2-Deoxytetronic acid

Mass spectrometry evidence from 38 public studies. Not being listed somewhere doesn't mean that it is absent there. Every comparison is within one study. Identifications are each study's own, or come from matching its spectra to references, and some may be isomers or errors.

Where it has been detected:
- blood serum (Mus musculus); 7 studies
- blood plasma (Homo sapiens); 6 studies
- liver (Mus musculus); 6 studies
- blood plasma (Mus musculus); 3 studies
- cerebrospinal fluid (Homo sapiens); 2 studies
- blood serum (Homo sapiens); 2 studies
- urine (Homo sapiens); 2 studies
- kidney (Mus musculus); 2 studies
- cultured cells (Acinetobacter johnsonii); 1 study
- cultured cells (Acinetobacter radioresistens); 1 study
- blood plasma (Bos taurus); 1 study
- uterine fluid (Bos taurus); 1 study
- duodenum (Canis lupus familiaris); 1 study
- ileum (Canis lupus familiaris); 1 study
- colon (Canis lupus familiaris); 1 study
- rectum (Canis lupus familiaris); 1 study
- feces (Felis catus); 1 study
- liver (Homo sapiens); 1 study
- cerebellum (Homo sapiens); 1 study
- inferior temporal gyrus (Homo sapiens); 1 study
- blood plasma (Mirounga angustirostris); 1 study
- lung (Mus musculus); 1 study
- blood serum (Mus musculus with Pseudomonas aeruginosa); 1 study
- cecal contents (Mus musculus with Clostridium sporogenes); 1 study
- feces (Mus musculus with Clostridium sporogenes); 1 study
- urine (Mus musculus); 1 study
- cecal contents (Mus musculus with Bacteroides thetaiotaomicron with Clostridium sporogenes with Escherichia coli); 1 study
- cecal contents (Mus musculus with Bacteroides thetaiotaomicron with Clostridium sporogenes with Escherichia coli with Clostridioides difficile); 1 study
- heart (Mus musculus); 1 study
- duodenum (Rattus norvegicus); 1 study
- ileum (Rattus norvegicus); 1 study
- heart (Rattus norvegicus); 1 study
- liver (Rattus norvegicus); 1 study
- blood serum (Rattus norvegicus); 1 study
- feces (Sus scrofa); 1 study
- feces (Sus scrofa with Escherichia coli); 1 study
- feces (microbial community with Canis lupus familiaris); 1 study

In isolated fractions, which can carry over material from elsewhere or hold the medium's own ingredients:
- cultured cells, culture medium (Acinetobacter johnsonii); 1 study
- cultured cells, culture medium (Acinetobacter radioresistens); 1 study
- cultured cells, culture medium (Escherichia coli); 1 study

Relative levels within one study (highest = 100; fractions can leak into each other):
- Canis lupus familiaris: rectum 100, colon 53, ileum 20, duodenum 16

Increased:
- chronic Toxoplasma gondii infection (7 weeks) vs uninfected — serum of adult male C57BL/6 mice — 1.8x (n=8)
- cows with metritis vs matched cows without metritis, on the day of metritis diagnosis — uterine fluid of Holstein dairy cows — 38x (n=52)

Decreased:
- clindamycin with placebo (days 26-28) vs baseline — feces of healthy adult domestic shorthair cats — 1.6x (n=8)
- clindamycin with synbiotic (days 26-28) vs baseline — feces of healthy adult domestic shorthair cats — 2x (n=8)
- clindamycin with placebo (end of 21-day treatment) vs baseline — feces of healthy adult domestic shorthair research cats — 1.9x (n=4)
- soybean oil high-fat diet vs coconut oil high-fat diet — liver of male C57BL/6N mice — 1.6x (n=8)

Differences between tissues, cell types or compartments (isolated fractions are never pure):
- colon vs ileum — intestinal contents of healthy adult dogs — 4.8x higher (n=6)